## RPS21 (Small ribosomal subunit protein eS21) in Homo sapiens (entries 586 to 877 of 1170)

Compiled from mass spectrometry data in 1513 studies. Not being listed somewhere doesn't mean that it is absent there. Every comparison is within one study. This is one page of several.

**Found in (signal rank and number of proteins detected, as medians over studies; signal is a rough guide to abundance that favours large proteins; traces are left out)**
SCC61 cells [no. 800 of 3300 (1 study)]
HEK293T cells (Homo sapiens with Human immunodeficiency virus 1) [no. 390 of 800 (1 study)]
thyroid [no. 650 of 2200 (1 study)]
intestinal epithelial cell monolayers [no. 1000 of 5500 (1 study)]
CD4+CCR6+ T cells [no. 990 of 5000 (1 study)]
ACH-3P cells [no. 710 of 2600 (1 study)]
medulloblastoma [no. 1200 of 7700 (2 studies, 800 to 1700)]
colon mucosa [no. 860 of 3700 (4 studies, 530 to 1000)]
brainstem organoids [no. 780 of 3000 (1 study)]
organotypic epidermis [no. 1200 of 6700 (1 study)]
HFFF-TERT fibroblasts (Homo sapiens with Vaccinia virus) [no. 1200 of 6900 (2 studies, 960 to 1400)]
KM12SM cells [no. 1200 of 6700 (1 study)]
pelvis bone marrow [no. 1100 of 5500 (1 study)]
iPSC-derived cardiac cells [no. 1200 of 6800 (1 study)]
liver [no. 990 of 4700 (19 studies, middle half 830 to 1200)]
terminal ileum [no. 570 of 1500 (1 study)]
glomeruli [no. 900 of 3800 (2 studies, 860 to 940)]
Caco-2 cells (Homo sapiens with Severe acute respiratory syndrome coronavirus 2) [no. 1000 of 5100 (4 studies, 920 to 1100)]
meninges [no. 820 of 3100 (1 study)]
hippocampal graft (Homo sapiens with Mus musculus) [no. 1300 of 7600 (1 study)]
urothelial tumor cells [no. 900 of 3700 (1 study)]
HFFF-TERT fibroblasts [no. 1200 of 6900 (2 studies, 1000 to 1400)]
myotubes [no. 720 of 2300 (2 studies, 610 to 820)]
prostate tumor xenograft [no. 580 of 1500 (1 study)]
iPS cells [no. 860 of 3400 (5 studies, 350 to 1100)]
diffuse intrinsic pontine glioma cells [no. 760 of 2600 (1 study)]
lymphoblastoid cells [no. 900 of 3600 (2 studies, 660 to 1100)]
bone marrow [no. 940 of 3800 (2 studies, 580 to 1300)]
hepatocyte spheroids [no. 860 of 3200 (3 studies, 660 to 910)]
breast lobules [no. 460 of 900 (1 study)]
ileum [no. 910 of 3500 (1 study)]
PNT1A cells [no. 1100 of 5300 (1 study)]
anterior lens capsule [no. 1100 of 5500 (1 study)]
colorectal cancer organoids [no. 1000 of 4600 (4 studies, 530 to 1800)]
urothelial tumoroids [no. 950 of 3800 (1 study)]
bile duct [no. 1000 of 4600 (1 study)]
MKL-1 cells (Homo sapiens with Merkel cell polyomavirus) [no. 970 of 3900 (1 study)]
medial ganglionic eminence [no. 430 of 760 (1 study)]
pancreatic tumor [no. 1100 of 5100 (4 studies, 330 to 1400)]
KBM-7 cells [no. 1400 of 7500 (1 study)]
KYSE-270 cells [no. 1400 of 8300 (1 study)]
pheochromocytoma cells [no. 940 of 3600 (1 study)]
nasal mucosa [no. 770 of 2400 (2 studies, 380 to 1200)]
soleus muscle [no. 1100 of 4700 (2 studies, 1000 to 1100)]
naive pluripotent stem cells [no. 1000 of 4300 (1 study)]
gingival epithelial cells [no. 530 of 1100 (1 study)]
lateral ganglionic eminence [no. 440 of 770 (1 study)]
mammary epithelial and breast cancer cell lines [no. 1000 of 4300 (1 study)]
cancer cell lines [no. 1300 of 6900 (2 studies, 710 to 1900)]
neural retina [no. 450 of 810 (1 study)]
mitral valve [no. 690 of 1900 (2 studies, 360 to 1000)]
LNCaP-abl cells [no. 690 of 1900 (1 study)]
MDA-MB-468 cells [no. 1200 of 5600 (5 studies, 320 to 3800)]
SCaBER cells [no. 1200 of 5400 (1 study)]
dorsal subventricular zone [no. 440 of 770 (1 study)]
MOLT-4 cells [no. 1200 of 5600 (2 studies, 810 to 1600)]
embryoid bodies [no. 1400 of 7200 (1 study)]
1411H cells [no. 740 of 2100 (1 study)]
BT-20 cells [no. 1300 of 6000 (2 studies, 140 to 2400)]
heart [no. 860 of 2800 (5 studies, 630 to 1600)]
fibroblasts (Homo sapiens with Murine respirovirus) [no. 1400 of 7300 (1 study)]
bone marrow stromal stem cells [no. 990 of 3700 (1 study)]
skeletal muscle fibers [no. 780 of 2300 (6 studies, 600 to 1500)]
peripheral blood mononuclear cells [no. 1200 of 5700 (4 studies, 250 to 2300)]
Huh7 cells (Homo sapiens with Severe acute respiratory syndrome coronavirus 2) [no. 1300 of 5900 (2 studies, 1000 to 1500)]
entorhinal cortex [no. 1200 of 4800 (1 study)]
QH cells [no. 990 of 3500 (1 study)]
TIG-3 cells [no. 1400 of 6700 (1 study)]
neutrophils [no. 930 of 3100 (4 studies, 560 to 1500)]
fibroblasts (Homo sapiens with Human betaherpesvirus 5) [no. 1400 of 6900 (1 study)]
COR-L24 cells [no. 1600 of 8500 (1 study)]
MCF7-TR cells [no. 610 of 1300 (1 study)]
brain [no. 1200 of 4700 (5 studies, 720 to 1900)]
NUGC-4 cells [no. 820 of 2300 (1 study)]
BPH1 cells [no. 680 of 1600 (1 study)]
monocyte-derived mature dendritic cells (Homo sapiens with Human alphaherpesvirus 1) [no. 1100 of 3900 (1 study)]
monocyte-derived mature dendritic cells (Homo sapiens with Human alphaherpesvirus 2) [no. 1100 of 3900 (1 study)]
UM-UC-3 cells [no. 1100 of 4100 (2 studies, 510 to 1700)]
ventricular zone [no. 870 of 2600 (1 study)]
A549-hACE2 cells (Homo sapiens with Severe acute respiratory syndrome coronavirus 2) [no. 1400 of 6700 (1 study)]
sonicate fluid [no. 900 of 2700 (1 study)]
striatum [no. 500 of 840 (1 study)]
liver microtissues [no. 630 of 1300 (1 study)]
OE19 cells [no. 990 of 3200 (1 study)]
sperm [no. 1100 of 4000 (5 studies, 800 to 5100)]
KM12 cells [no. 1300 of 5500 (2 studies, 600 to 2000)]
PEO1 cells [no. 1400 of 6300 (1 study)]
cortical neurons [no. 820 of 2200 (1 study)]
coronary artery [no. 520 of 880 (1 study)]
A549 cells (Homo sapiens with Simian adenovirus Y25 with Severe acute respiratory syndrome coronavirus 2) [no. 1400 of 6400 (1 study)]
OECM-1 cells [no. 1400 of 6700 (1 study)]
glioblastoma cells [no. 1100 of 3600 (7 studies, 280 to 1400)]
dental pulp [no. 530 of 870 (1 study)]
endothelial cells [no. 930 of 2700 (2 studies, 380 to 1500)]
kidney tubules [no. 1300 of 5000 (1 study)]
podocytes [no. 930 of 2700 (2 studies, 770 to 1100)]
air-liquid interface bronchial epithelial cultures (Homo sapiens with Rhinovirus C) [no. 790 of 1900 (1 study)]
glioma stem cells [no. 1700 of 8500 (2 studies, 390 to 2900)]
femoral artery [no. 1100 of 3600 (1 study)]
thrombus [no. 870 of 2300 (1 study)]
cerebellar white matter [no. 540 of 890 (1 study)]
placental villi [no. 1000 of 3200 (1 study)]
CA1 region of hippocampus [no. 1300 of 5300 (1 study)]
Mast97 cells [no. 1700 of 8700 (1 study)]
visceral adipose tissue [no. 820 of 2000 (2 studies, 590 to 1100)]
liver spheroids [no. 1100 of 3700 (2 studies, 810 to 1400)]
skeletal muscle myotubes [no. 1100 of 3400 (2 studies, 590 to 1600)]
foreskin fibroblasts [no. 1000 of 3000 (3 studies, 260 to 1600)]
MUTZ-3 cells [no. 1200 of 4200 (1 study)]
left ventricle [no. 1300 of 5000 (5 studies, 860 to 1300)]
placental villi (Homo sapiens with Zika virus) [no. 1100 of 3200 (1 study)]
iPSC-derived astrocytes (Homo sapiens with JC polyomavirus) [no. 1600 of 7600 (1 study)]
medulloblastoma tumor [no. 1700 of 8300 (1 study)]
3D intestinal model (Homo sapiens with Entamoeba histolytica) [no. 660 of 1200 (1 study)]
RERF-LC-KJ cells [no. 1100 of 3300 (1 study)]
ABC-1 cells [no. 1100 of 3300 (1 study)]
monocyte-derived mature dendritic cells [no. 1200 of 3900 (1 study)]
right atrial appendage [no. 1200 of 3900 (1 study)]
skull bone marrow [no. 1200 of 4300 (1 study)]
carotid atherosclerotic plaque [no. 1000 of 3000 (2 studies, 970 to 1100)]
right atrium [no. 1400 of 5200 (2 studies, 1000 to 1800)]
LS1034 cells [no. 1700 of 7900 (1 study)]
pancreatic tumor epithelium [no. 1100 of 3200 (1 study)]
gastric tumor tissue immune cells [no. 770 of 1600 (1 study)]
A549-hACE2 cells [no. 1600 of 6700 (1 study)]
olfactory mucosa [no. 1100 of 3300 (1 study)]
seminal vesicle [no. 820 of 1800 (1 study)]
1BR3-hTERT cells [no. 1700 of 7400 (1 study)]
Hs68 cells [no. 660 of 1200 (1 study)]
spinal cord [no. 550 of 820 (1 study)]
RC-K8 cells [no. 1700 of 7800 (1 study)]
gastric tumor tissue [no. 760 of 1500 (1 study)]
MAST109 cells [no. 1800 of 8700 (1 study)]
sputum [no. 860 of 1900 (2 studies, 710 to 1000)]
mature monocyte-derived dendritic cells (Homo sapiens with human herpesvirus 2) [no. 1200 of 3800 (1 study)]
subplate [no. 560 of 830 (1 study)]
3D intestinal model [no. 650 of 1100 (1 study)]
cortical plate [no. 1000 of 2600 (1 study)]
dermal microvascular endothelial cells [no. 1600 of 6700 (2 studies, 980 to 2300)]
tear fluid [no. 1000 of 2700 (6 studies, 540 to 1300)]
triple-negative breast cancer cells [no. 950 of 2300 (1 study)]
A673 cells [no. 1600 of 6300 (1 study)]
adrenal medulla [no. 980 of 2400 (1 study)]
meningioma [no. 920 of 2100 (1 study)]
cartilage chondrocytes [no. 1100 of 3100 (1 study)]
1321N1 cells [no. 2100 of 11000 (1 study)]
prefrontal cortex [no. 1800 of 8500 (1 study)]
differentiated neural progenitor cells [no. 1600 of 5900 (1 study)]
pancreatic cancer cells [no. 1600 of 6300 (3 studies, 640 to 1900)]
KCNR cells [no. 1900 of 8700 (1 study)]
pancreatic duct-like organoids [no. 1500 of 5200 (2 studies, 870 to 2000)]
tear fluid and conjunctival cells [no. 670 of 1100 (1 study)]
paraganglioma [no. 1200 of 3500 (1 study)]
Ewing sarcoma xenograft tumors (Homo sapiens with Mus musculus) [no. 1500 of 5600 (1 study)]
urinary bladder [no. 1400 of 4600 (1 study)]
hippocampus [no. 1300 of 4100 (4 studies, 920 to 1800)]
MEL202 R625G-DEG cells [no. 1800 of 7900 (1 study)]
BT12 cells [no. 1000 of 2400 (1 study)]
neural stem cells [no. 1900 of 8400 (2 studies, 160 to 3600)]
placenta barrier model [no. 1700 of 7000 (1 study)]
vertebra bone marrow [no. 1500 of 5400 (1 study)]
iPSC-derived cortical neurons [no. 1500 of 5500 (2 studies, 250 to 2800)]
left atrium [no. 1500 of 5300 (1 study)]
infrarenal aorta [no. 1000 of 2300 (1 study)]
skeletal muscle [no. 1000 of 2400 (13 studies, middle half 900 to 1300)]
breast [no. 1000 of 2300 (6 studies, 350 to 1500)]
2-cell embryo [no. 1700 of 6100 (1 study)]
blood neutrophils [no. 1300 of 3800 (9 studies, middle half 1100 to 1600)]
upper respiratory tract swabs (Homo sapiens with Severe acute respiratory syndrome coronavirus 2) [no. 750 of 1200 (1 study)]
brown adipocytes [no. 1200 of 3100 (1 study)]
glioblastoma tumor [no. 1200 of 3100 (1 study)]
N/TERT-1 keratinocytes [no. 1800 of 6900 (1 study)]
skin mast cells [no. 1200 of 2900 (1 study)]
prostate tumor orthograft (Homo sapiens with Mus musculus) [no. 1100 of 2700 (1 study)]
iPSC-derived retinal pigment epithelium [no. 1900 of 7600 (1 study)]
NALM-6 cells [no. 2000 of 8100 (1 study)]
ovarian carcinoma [no. 1500 of 4400 (1 study)]
kidney cortex [no. 1200 of 3100 (3 studies, 34 to 1600)]
internal thoracic artery endothelial cells [no. 1200 of 3000 (1 study)]
tubulointerstitium [no. 800 of 1300 (1 study)]
muscle-tendon tissue [no. 1200 of 3000 (1 study)]
metastatic pancreatic ductal adenocarcinoma tumor [no. 1900 of 7000 (1 study)]
low-density neutrophils [no. 1300 of 3200 (1 study)]
adipose tissue mast cells [no. 1200 of 3000 (1 study)]
synovial membrane [no. 1900 of 7000 (1 study)]
kidney [no. 1300 of 3100 (6 studies, 630 to 1600)]
MCF7 and T47D cells [no. 2000 of 7400 (1 study)]
macrophages [no. 1400 of 3600 (2 studies, 620 to 2200)]
perirhinal cortex [no. 1700 of 4900 (1 study)]
dentate gyrus [no. 1700 of 4900 (1 study)]
SNU-C5 cells (Homo sapiens with Escherichia coli) [no. 2300 of 9100 (1 study)]
endometrium [no. 1500 of 4000 (1 study)]
glomerulus [no. 1100 of 1900 (3 studies, 980 to 1100)]
gastric tumor stroma [no. 960 of 1500 (1 study)]
pancreatic tumor stroma [no. 1100 of 1900 (1 study)]
craniopharyngioma [no. 1500 of 3600 (1 study)]
92-1 cells [no. 1300 of 2900 (1 study)]
cerebellar cortex [no. 950 of 1500 (1 study)]
amygdala [no. 1000 of 1700 (1 study)]
nasal secretions [no. 930 of 1400 (1 study)]
WI-38 cells [no. 1300 of 2500 (1 study)]
retina [no. 1600 of 4100 (2 studies, 1300 to 1900)]
mature monocyte-derived dendritic cells (Homo sapiens with human herpesvirus 1) [no. 1600 of 3800 (1 study)]
iris [no. 1300 of 2800 (1 study)]
adrenal gland [no. 2000 of 6300 (1 study)]
olfactory bulb [no. 1500 of 3300 (1 study)]
Tig120 fibroblasts [no. 1500 of 3500 (1 study)]
subcutaneous adipose tissue [no. 1500 of 3100 (4 studies, 690 to 1700)]
bronchoalveolar lavage fluid [no. 1200 of 2000 (3 studies, 360 to 2800)]
kidney tubulointerstitium [no. 2200 of 6800 (1 study)]
substantia nigra [no. 1800 of 4800 (3 studies, 910 to 2200)]
SNU-C5 cells [no. 2400 of 8000 (1 study)]
UPMM3 cells [no. 1500 of 3200 (1 study)]
valve interstitial cells [no. 2400 of 7600 (1 study)]
proximal tubular epithelial cells [no. 2200 of 6400 (1 study)]
parietal cortex [no. 1700 of 3700 (1 study)]
platelets [no. 1600 of 3500 (2 studies, 1600 to 1700)]
giant cell tumor of bone cells [no. 2300 of 7000 (1 study)]
UPMD2 cells [no. 1600 of 3200 (1 study)]
OCI-Ly1 cells [no. 2500 of 7900 (1 study)]
RD cells (Homo sapiens with Enterovirus A71) [no. 1500 of 2600 (1 study)]
cerebral cortex [no. 2100 of 5500 (5 studies, 380 to 2500)]
premotor cortex [no. 1800 of 3700 (1 study)]
cervical squamous cell carcinoma cells [no. 2300 of 6300 (1 study)]
brainstem [no. 1800 of 4000 (1 study)]
HFF cells infected with parasites (Toxoplasma gondii with Homo sapiens) [no. 1900 of 4000 (1 study)]
osteosarcoma cells [no. 2500 of 7100 (1 study)]
MDA-MB-435 cells [no. 1300 of 2000 (1 study)]
cerebellum [no. 1800 of 3700 (3 studies, 1000 to 1900)]
bone marrow mesenchymal stem cells [no. 1900 of 4000 (3 studies, 600 to 2000)]
dental plaque (microbial community with Homo sapiens) [no. 1500 of 2500 (1 study)]
retinal pigment epithelium [no. 2500 of 7100 (1 study)]
white matter [no. 2200 of 5200 (2 studies, 1400 to 3000)]
oocytes [no. 1300 of 1900 (1 study)]
osteoblasts [no. 2600 of 7100 (1 study)]
UPMM2 cells [no. 1700 of 3000 (1 study)]
testis [no. 2300 of 5700 (1 study)]
T2 cells [no. 2100 of 4700 (1 study)]
iPSC-derived neural cells [no. 2800 of 8300 (1 study)]
uterine fluid [no. 1600 of 2400 (1 study)]
midbrain organoids [no. 2600 of 6300 (1 study)]
THP-1 macrophages (Homo sapiens with Vaccinia virus) [no. 2800 of 7200 (1 study)]
mature monocyte-derived dendritic cells [no. 2100 of 3800 (1 study)]
JJN-3 cells [no. 3200 of 8400 (1 study)]
pleura [no. 2600 of 5500 (1 study)]
patient-derived tumoroids [no. 2900 of 6600 (1 study)]
blood [no. 2100 of 3400 (1 study)]
NCI-H929 cells [no. 3300 of 8500 (1 study)]
3D bone model [no. 2100 of 3300 (1 study)]
SW1990 cells [no. 3100 of 7000 (1 study)]
intracellular in epithelial cells (Pseudomonas aeruginosa with Homo sapiens) [no. 2400 of 4200 (1 study)]
temporal cortex [no. 2700 of 5300 (1 study)]
K029A cells [no. 3200 of 6600 (1 study)]
glioblastoma stem cells [no. 2400 of 3400 (1 study)]
stem cell-derived cerebral organoids [no. 3000 of 5600 (1 study)]
ovarian clear cell carcinoma cells [no. 3200 of 6100 (1 study)]
EGI-1 cells [no. 3200 of 5800 (1 study)]
iPSC-derived cardioids [no. 2900 of 4600 (1 study)]
HFFF-TERT fibroblasts (Homo sapiens with human cytomegalovirus) [no. 3400 of 5800 (1 study)]
iPSC-derived neuronal cells [no. 4000 of 7600 (1 study)]
D283 Med cells [no. 4500 of 9600 (1 study)]
cultured breast cell line [no. 3900 of 6900 (1 study)]
HCCLM3 cells [no. 3600 of 5800 (1 study)]
MDA-MB-231-LM2 cells [no. 3800 of 5600 (1 study)]
LM2 cells [no. 4800 of 7400 (1 study)]

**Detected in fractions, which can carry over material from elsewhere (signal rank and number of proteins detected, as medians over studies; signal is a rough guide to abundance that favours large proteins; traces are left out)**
IMR-90 cells, insoluble fraction [no. 19 of 7300 (1 study)]
HEK293 cells, polysome fractions 11-20 [no. 54 of 2300 (1 study)]
HEK293F cells, microsomes [no. 77 of 3500 (1 study)]
HEK293F cells, sucrose cushion pellet [no. 60 of 2000 (1 study)]
A549 cells, nucleus [no. 61 of 1500 (1 study)]
HEK293 cells, polysome fractions 9-10 [no. 88 of 2900 (1 study)]
mammary epithelial cells, ribosomes [no. 50 of 880 (1 study)]
THP-1 macrophages, culture medium [no. 37 of 430 (1 study)]
Huh7 cells, polysomes (Homo sapiens with Zika virus) [no. 57 of 960 (1 study)]
Huh7 cells, polysomes (Homo sapiens with Dengue virus) [no. 59 of 880 (1 study)]
HEK293F cells, cytosol [no. 110 of 2900 (1 study)]
OMM2.5 cells, extracellular vesicles [no. 82 of 1600 (1 study)]
HEK293F cells, cytoplasm [no. 160 of 5700 (1 study)]
AC16 cells, extracellular vesicles [no. 95 of 2000 (1 study)]
Huh7 cells, polysomes [no. 67 of 990 (1 study)]
endothelial cells, extracellular vesicles [no. 72 of 1100 (1 study)]
MDA-MB-231 cells, membranes [no. 140 of 4300 (1 study)]
HEK293 cells, Sarkosyl-soluble fraction [no. 130 of 3300 (1 study)]
Huh7 cells, polysomes (Homo sapiens with Poliovirus) [no. 72 of 990 (1 study)]
Expi293F cells, ribosomes [no. 54 of 410 (1 study)]
iPSC-derived motor neurons, synaptosomes [no. 160 of 3300 (1 study)]
fibroblasts, ribosomes [no. 58 of 400 (1 study)]
16HBE14o- cells, extracellular vesicles [no. 86 of 830 (1 study)]
endothelial cell-pericyte junctions, cell-cell junctions [no. 81 of 630 (1 study)]
HEK293 cells, nucleoplasm [no. 200 of 3700 (2 studies, 150 to 250)]
induced pluripotent stem cells, culture medium [no. 140 of 1600 (1 study)]
neuroblastoma tumoroids, culture medium [no. 130 of 1200 (1 study)]